Title: PE O-20:1_22:5

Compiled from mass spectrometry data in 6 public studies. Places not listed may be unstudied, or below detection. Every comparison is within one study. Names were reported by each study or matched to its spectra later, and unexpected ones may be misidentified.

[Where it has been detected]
- liver (Mus musculus); 2 studies
- HEK293 cells (Homo sapiens); 1 study
- MIA PaCa-2 cells (Homo sapiens); 1 study
- brown adipose tissue (Mus musculus); 1 study
- lung airways (Mus musculus); 1 study
- lung (Mus musculus); 1 study
- lung (Mus musculus with Mycobacterium tuberculosis); 1 study

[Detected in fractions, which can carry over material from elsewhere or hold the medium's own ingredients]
- skeletal muscle, mitochondria (Mus musculus); 1 study